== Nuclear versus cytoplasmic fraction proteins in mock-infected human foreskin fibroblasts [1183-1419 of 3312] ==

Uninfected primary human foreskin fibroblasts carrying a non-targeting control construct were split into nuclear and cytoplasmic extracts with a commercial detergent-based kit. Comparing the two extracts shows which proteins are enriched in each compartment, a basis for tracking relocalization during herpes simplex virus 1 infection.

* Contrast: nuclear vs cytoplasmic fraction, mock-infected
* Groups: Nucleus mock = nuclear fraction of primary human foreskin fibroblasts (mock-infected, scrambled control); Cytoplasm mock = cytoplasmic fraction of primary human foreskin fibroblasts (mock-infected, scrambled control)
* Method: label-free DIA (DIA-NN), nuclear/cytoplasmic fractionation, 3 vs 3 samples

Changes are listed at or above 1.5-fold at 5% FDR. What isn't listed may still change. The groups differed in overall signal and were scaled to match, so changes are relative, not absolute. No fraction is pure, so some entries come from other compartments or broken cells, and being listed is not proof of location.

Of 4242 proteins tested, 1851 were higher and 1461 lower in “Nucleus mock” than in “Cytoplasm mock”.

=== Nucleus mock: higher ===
Gene name	Description	Fold change	q
PPIG	Peptidyl-prolyl cis-trans isomerase G	10x	6e-05
MED18	Mediator of RNA polymerase II transcription subunit 18	10x	0.001
TOX4	TOX high mobility group box family member 4	10x	6e-06
RAE1	mRNA export factor RAE1	10x	6e-07
QKI	KH domain-containing RNA-binding protein QKI	10x	3e-07
MYADM	Myeloid-associated differentiation marker	10x	1e-05
SPEN	Msx2-interacting protein	9.9x	1e-06
CHSY1	Chondroitin sulfate synthase 1	9.9x	0.001
KDM1A	Lysine-specific histone demethylase 1A	9.9x	3e-06
GNAI1	Guanine nucleotide-binding protein G(i) subunit alpha-1	9.8x	3e-06
BAG2	BAG family molecular chaperone regulator 2	9.8x	4e-07
SDAD1	Protein SDA1 homolog	9.8x	8e-05
CORO1C	Coronin-1C	9.8x	3e-07
DHX37	Probable ATP-dependent RNA helicase DHX37	9.7x	2e-05
POLR2G	DNA-directed RNA polymerase II subunit RPB7	9.7x	3e-06
NUP155	Nuclear pore complex protein Nup155	9.7x	4e-07
NUP214	Nuclear pore complex protein Nup214	9.6x	7e-07
NHLRC3	NHL repeat-containing protein 3	9.6x	1e-06
LARP7	La-related protein 7	9.6x	6e-07
GK	Glycerol kinase	9.5x	5e-06
ATP11C	Phospholipid-transporting ATPase IG	9.5x	2e-06
POP1	Ribonucleases P/MRP protein subunit POP1	9.5x	5e-07
TOP1	DNA topoisomerase 1	9.5x	8e-07
SRSF7	Serine/arginine-rich splicing factor 7	9.5x	2e-06
BYSL	Bystin	9.5x	7e-07
POLR3D	DNA-directed RNA polymerase III subunit RPC4	9.5x	2e-05
HYCC1	Hyccin	9.4x	1e-06
DDX52	Probable ATP-dependent RNA helicase DDX52	9.4x	4e-06
DDX5	Probable ATP-dependent RNA helicase DDX5	9.4x	3e-07
BMP2K	BMP-2-inducible protein kinase	9.4x	5e-07
RBM42	RNA-binding protein 42	9.4x	2e-06
SYNE1	Nesprin-1	9.4x	9e-07
DTNA	Dystrobrevin alpha	9.3x	1e-05
NOTCH3	Neurogenic locus notch homolog protein 3	9.2x	1e-05
HNRNPAB	Heterogeneous nuclear ribonucleoprotein A/B	9.1x	1e-06
PQBP1	Polyglutamine-binding protein 1	9.1x	1e-06
FBXO42	F-box only protein 42	9.1x	4e-05
SMARCA1	SWI/SNF-related matrix-associated actin-dependent regulator of chromatin subfamily A member 1	9x	2e-06
TXNL4A	Thioredoxin-like protein 4A	9x	1e-05
FN1	Fibronectin	8.9x	7e-07
ATRX	Transcriptional regulator ATRX	8.8x	0.0001
CORO2B	Coronin-2B	8.8x	0.03
SUPT6H	Transcription elongation factor SPT6	8.7x	7e-07
C1GALT1	Glycoprotein-N-acetylgalactosamine 3-beta-galactosyltransferase 1	8.6x	1e-05
RBFOX2	RNA binding protein fox-1 homolog 2	8.6x	1e-06
CHAMP1	Chromosome alignment-maintaining phosphoprotein 1	8.6x	4e-06
EED	Polycomb protein EED	8.6x	1e-05
HNRNPUL2	Heterogeneous nuclear ribonucleoprotein U-like protein 2	8.6x	5e-07
SPTY2D1	Protein SPT2 homolog	8.5x	3e-05
WDR5	WD repeat-containing protein 5	8.5x	2e-06
DNASE1L1	Deoxyribonuclease-1-like 1	8.5x	1e-05
EXOSC1	Exosome complex component CSL4	8.4x	2e-05
DCUN1D3	DCN1-like protein 3	8.4x	8e-06
SGCB	Beta-sarcoglycan	8.4x	6e-06
HNRNPH1	Heterogeneous nuclear ribonucleoprotein H	8.4x	1e-05
NDC1	Nucleoporin NDC1	8.4x	0.0004
SNRPGP15/SNRPG	Putative small nuclear ribonucleoprotein G-like protein 15	8.3x	7e-07
SVIL	Supervillin	8.3x	2e-06
NF2	Merlin	8.2x	2e-06
B3GNT9	UDP-GlcNAc:betaGal beta-1,3-N-acetylglucosaminyltransferase 9	8.2x	7e-06
NCBP2	Nuclear cap-binding protein subunit 2	8.2x	2e-05
SAMD1	Sterile alpha motif domain-containing protein 1	8.1x	3e-05
FARP2	FERM, ARHGEF and pleckstrin domain-containing protein 2	8.1x	2e-05
MYH9	Myosin-9	8.1x	1e-06
DDX54	ATP-dependent RNA helicase DDX54	8x	1e-05
ATP6V0A2	V-type proton ATPase 116 kDa subunit a 2	8x	1e-06
FUBP3	Far upstream element-binding protein 3	8x	5e-07
SNTB2	Beta-2-syntrophin	7.9x	1e-06
SLC35B2	Adenosine 3'-phospho 5'-phosphosulfate transporter 1	7.9x	3e-06
RPP40	Ribonuclease P protein subunit p40	7.9x	0.0002
INTS1	Integrator complex subunit 1	7.9x	6e-06
MAN1A2	Mannosyl-oligosaccharide 1,2-alpha-mannosidase IB	7.9x	3e-06
LAS1L	Ribosomal biogenesis protein LAS1L	7.8x	0.0005
SRFBP1	Serum response factor-binding protein 1	7.8x	3e-06
ATAD3A	ATPase family AAA domain-containing protein 3A	7.8x	7e-07
LGALS8	Galectin-8	7.8x	1e-05
FUT8	Alpha-(1,6)-fucosyltransferase	7.8x	5e-06
POP4	Ribonuclease P protein subunit p29	7.8x	1e-05
PTBP1	Polypyrimidine tract-binding protein 1	7.8x	5e-06
PROCR	Endothelial protein C receptor	7.7x	0.0002
GID8	Glucose-induced degradation protein 8 homolog	7.7x	5e-05
GNL2	Nucleolar GTP-binding protein 2	7.7x	2e-05
SCAF4	SR-related and CTD-associated factor 4	7.7x	3e-06
ZCCHC8	Zinc finger CCHC domain-containing protein 8	7.6x	4e-05
LEMD3	Inner nuclear membrane protein Man1	7.6x	7e-07
POLR2I	DNA-directed RNA polymerase II subunit RPB9	7.6x	4e-06
URB1	Nucleolar pre-ribosomal-associated protein 1	7.6x	9e-05
ZCRB1	Zinc finger CCHC-type and RNA-binding motif-containing protein 1	7.5x	0.0001
POLR1G	DNA-directed RNA polymerase I subunit RPA34	7.4x	3e-06
U2SURP	U2 snRNP-associated SURP motif-containing protein	7.4x	1e-06
ERLIN2	Erlin-2	7.4x	7e-07
UBTD2/UBTD1	Ubiquitin domain-containing protein 2	7.4x	5e-06
BRD1	Bromodomain-containing protein 1	7.4x	0.0005
TADA2B	Transcriptional adapter 2-beta	7.4x	1e-05
PPIH	Peptidyl-prolyl cis-trans isomerase H	7.4x	2e-06
DROSHA	Ribonuclease 3	7.3x	3e-05
PAF1	RNA polymerase II-associated factor 1 homolog	7.3x	2e-06
CDK19	Cyclin-dependent kinase 19	7.3x	0.0003
MLF2	Myeloid leukemia factor 2	7.3x	1e-06
ATAD3B/ATAD3A	ATPase family AAA domain-containing protein 3B	7.3x	2e-06
HNRNPD	Heterogeneous nuclear ribonucleoprotein D0	7.3x	2e-06
RBM17	Splicing factor 45	7.3x	3e-05
NHP2	H/ACA ribonucleoprotein complex subunit 2	7.3x	3e-05
LSM3	U6 snRNA-associated Sm-like protein LSm3	7.2x	6e-05
SCARF2	Scavenger receptor class F member 2	7.2x	2e-06
HNRNPF	Heterogeneous nuclear ribonucleoprotein F	7.2x	1e-06
CHD3	Chromodomain-helicase-DNA-binding protein 3	7.1x	6e-06
EMSY	BRCA2-interacting transcriptional repressor EMSY	7.1x	6e-06
SNRPE	Small nuclear ribonucleoprotein E	7.1x	2e-06
DIMT1	Dimethyladenosine transferase	7.1x	3e-06
TMEM43	Transmembrane protein 43	7.1x	2e-06
TCOF1	Treacle protein	7x	2e-06

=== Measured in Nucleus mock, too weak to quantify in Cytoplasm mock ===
Gene name	Protein name	Replicates detected
ZNF791	Zinc finger protein 791	3/3
ZNF888/ZNF28/ZNF468	Zinc finger protein 888	3/3
TWNK	Twinkle mtDNA helicase	3/3
SENP5	Sentrin-specific protease 5	3/3
SETDB2	Histone-lysine N-methyltransferase SETDB2	3/3
KCNQ5	Potassium voltage-gated channel subfamily KQT member 5	3/3
RLF	Zinc finger protein Rlf	3/3
ATAD5	ATPase family AAA domain-containing protein 5	3/3
ZNF444	Zinc finger protein 444	3/3
BICRAL	BRD4-interacting chromatin-remodeling complex-associated protein-like	3/3
SUV39H2	Histone-lysine N-methyltransferase SUV39H2	3/3
ICE1	Little elongation complex subunit 1	3/3
RMND5B	E3 ubiquitin-protein transferase RMND5B	3/3

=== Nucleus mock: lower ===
Gene	Protein name	Fold change	q
VPS26A	Vacuolar protein sorting-associated protein 26A	6.1x	1e-06
HSDL2	Hydroxysteroid dehydrogenase-like protein 2	6.1x	0.003
ITGA4	Integrin alpha-4	6.1x	0.01
IPO9	Importin-9	6.1x	1e-05
SH3BGRL3	SH3 domain-binding glutamic acid-rich-like protein 3	6.1x	3e-05
TRAP1	Heat shock protein 75 kDa, mitochondrial	6x	2e-05
TUBAL3/TUBA4A/TUBA1C/…	Tubulin alpha chain-like 3	6x	2e-06
NIBAN2	Protein Niban 2	6x	2e-05
ATP5PO	ATP synthase peripheral stalk subunit OSCP, mitochondrial	6x	0.001
COMT	Catechol O-methyltransferase	6x	3e-05
ACACA	Acetyl-CoA carboxylase 1	6x	0.002
CTSD	Cathepsin D	6x	5e-06
UBE2K	Ubiquitin-conjugating enzyme E2 K	6x	4e-05
SCARB2	Lysosome membrane protein 2	6x	4e-05
TTLL12	Tubulin--tyrosine ligase-like protein 12	6x	1e-05
MMS19	MMS19 nucleotide excision repair protein homolog	6x	0.03
GMPPA	Mannose-1-phosphate guanylyltransferase regulatory subunit alpha	6x	2e-05
PAPSS2	Bifunctional 3'-phosphoadenosine 5'-phosphosulfate synthase 2	5.9x	0.002
PCK2	Phosphoenolpyruvate carboxykinase [GTP], mitochondrial	5.9x	2e-05
VPS37A	Vacuolar protein sorting-associated protein 37A	5.9x	0.005
HDGF	Hepatoma-derived growth factor	5.9x	0.0008
NT5C	5'(3')-deoxyribonucleotidase, cytosolic type	5.9x	0.0004
PDLIM1	PDZ and LIM domain protein 1	5.9x	2e-05
PMPCB	Mitochondrial-processing peptidase subunit beta	5.9x	0.001
FNTA	Protein farnesyltransferase/geranylgeranyltransferase type-1 subunit alpha	5.9x	0.0001
PRKAA1	5'-AMP-activated protein kinase catalytic subunit alpha-1	5.9x	0.0008
ACO1	Cytoplasmic aconitate hydratase	5.8x	1e-05
NARS1	Asparagine--tRNA ligase, cytoplasmic	5.8x	0.0001
MAPK1	Mitogen-activated protein kinase 1	5.8x	3e-06
COPA	Coatomer subunit alpha	5.8x	2e-05
MCTS1	Malignant T-cell-amplified sequence 1	5.8x	2e-05
ETFB	Electron transfer flavoprotein subunit beta	5.8x	6e-06
UAP1	UDP-N-acetylhexosamine pyrophosphorylase	5.8x	3e-05
NUCB2	Nucleobindin-2	5.8x	0.002
ATP5MG	ATP synthase F(0) complex subunit g, mitochondrial	5.8x	0.002
PALLD	Palladin	5.8x	2e-05
ALDH16A1	Aldehyde dehydrogenase family 16 member A1	5.8x	0.0007
FHL2	Four and a half LIM domains protein 2	5.7x	5e-06
S100A10	Protein S100-A10	5.7x	0.0001
OXSR1	Serine/threonine-protein kinase OSR1	5.7x	2e-05
ALDH9A1	4-trimethylaminobutyraldehyde dehydrogenase	5.7x	3e-05
EEA1	Early endosome antigen 1	5.7x	0.0002
YWHAZ	14-3-3 protein zeta/delta	5.7x	3e-06
WASL	Actin nucleation-promoting factor WASL	5.7x	0.001
STAT1	Signal transducer and activator of transcription 1-alpha/beta	5.7x	1e-05
ARRB1	Beta-arrestin-1	5.7x	0.0008
KDSR	3-ketodihydrosphingosine reductase	5.7x	0.006
APOL2	Apolipoprotein L2	5.6x	2e-05
ALDH7A1	Alpha-aminoadipic semialdehyde dehydrogenase	5.6x	0.0003
MAPK3	Mitogen-activated protein kinase 3	5.6x	2e-06
YWHAQ	14-3-3 protein theta	5.6x	1e-06
VARS1	Valine--tRNA ligase	5.6x	4e-06
ARL8B	ADP-ribosylation factor-like protein 8B	5.6x	0.0001
UBXN4	UBX domain-containing protein 4	5.6x	2e-05
NAGK	N-acetyl-D-glucosamine kinase	5.6x	2e-06
USO1	General vesicular transport factor p115	5.6x	0.0001
PTPN23	Tyrosine-protein phosphatase non-receptor type 23	5.6x	0.008
PRKAG1	5'-AMP-activated protein kinase subunit gamma-1	5.6x	0.003
CAD	Multifunctional protein CAD	5.6x	1e-05
PARVA	Alpha-parvin	5.6x	4e-05
FAM114A1	Protein NOXP20	5.6x	0.001
ZC3H15	Zinc finger CCCH domain-containing protein 15	5.5x	0.002
HS1BP3	HCLS1-binding protein 3	5.5x	3e-05
MAP2K1	Dual specificity mitogen-activated protein kinase kinase 1	5.5x	1e-05
AMDHD2	N-acetylglucosamine-6-phosphate deacetylase	5.5x	1e-05
CALU	Calumenin	5.5x	0.0005
NOMO1	BOS complex subunit NOMO1	5.5x	2e-05
CAST	Calpastatin	5.5x	0.0002
SERBP1	SERPINE1 mRNA-binding protein 1	5.4x	0.0006
SERPINH1	Serpin H1	5.4x	6e-05
CD63	CD63 antigen	5.4x	0.001
EEF1B2	Elongation factor 1-beta	5.4x	9e-05
FKBP3	Peptidyl-prolyl cis-trans isomerase FKBP3	5.4x	4e-05
IDE	Insulin-degrading enzyme	5.4x	6e-05
CYP51A1	Lanosterol 14-alpha demethylase	5.4x	1e-05
LAP3	Cytosol aminopeptidase	5.4x	0.0004
IPO4	Importin-4	5.4x	4e-05
EXOC4	Exocyst complex component 4	5.4x	0.002
ARL6IP5	PRA1 family protein 3	5.4x	3e-05
HSPA4	Heat shock 70 kDa protein 4	5.3x	4e-05
HADH	Hydroxyacyl-coenzyme A dehydrogenase, mitochondrial	5.3x	0.002
BLVRB	Flavin reductase (NADPH)	5.3x	1e-05
PFAS	Phosphoribosylformylglycinamidine synthase	5.3x	1e-05
CLIP2	CAP-Gly domain-containing linker protein 2	5.3x	7e-05
XPNPEP1	Xaa-Pro aminopeptidase 1	5.3x	0.0005
CARS1	Cysteine--tRNA ligase, cytoplasmic	5.3x	3e-06
PKN1	Serine/threonine-protein kinase N1	5.3x	0.0008
CRYZ	Quinone oxidoreductase	5.3x	0.002
HSP90AA1	Heat shock protein HSP 90-alpha	5.3x	7e-06
SH3KBP1	SH3 domain-containing kinase-binding protein 1	5.2x	6e-05
STAT3	Signal transducer and activator of transcription 3	5.2x	2e-05
USP10	Ubiquitin carboxyl-terminal hydrolase 10	5.2x	7e-05
TTYH3	Protein tweety homolog 3	5.2x	0.0002
PHGDH	D-3-phosphoglycerate dehydrogenase	5.2x	6e-06
ASNS	Asparagine synthetase [glutamine-hydrolyzing]	5.2x	1e-05
DYNC1LI1	Cytoplasmic dynein 1 light intermediate chain 1	5.2x	7e-05
BZW2	eIF5-mimic protein 1	5.2x	0.0002
GBE1	1,4-alpha-glucan-branching enzyme	5.2x	9e-06
GYG1	Glycogenin-1	5.2x	0.005
SCP2	Sterol carrier protein 2	5.2x	9e-06
SUCLG1	Succinate--CoA ligase [ADP/GDP-forming] subunit alpha, mitochondrial	5.1x	0.0008
SAR1A	Small COPII coat GTPase SAR1A	5.1x	9e-06
SAR1B	Small COPII coat GTPase SAR1B	5.1x	0.0005
PLOD2	Procollagen-lysine,2-oxoglutarate 5-dioxygenase 2	5.1x	3e-05
YWHAG	14-3-3 protein gamma	5.1x	4e-06
DOCK10	Dedicator of cytokinesis protein 10	5.1x	0.0007
COPZ1	Coatomer subunit zeta-1	5.1x	9e-05
COMMD3	COMM domain-containing protein 3	5.1x	0.005
FAM8A1	Protein FAM8A1	5.1x	0.0004
CDC37	Hsp90 co-chaperone Cdc37	5.1x	3e-06
ARF1	ADP-ribosylation factor 1	5x	2e-05
GFPT1	Glutamine--fructose-6-phosphate aminotransferase [isomerizing] 1	5x	6e-06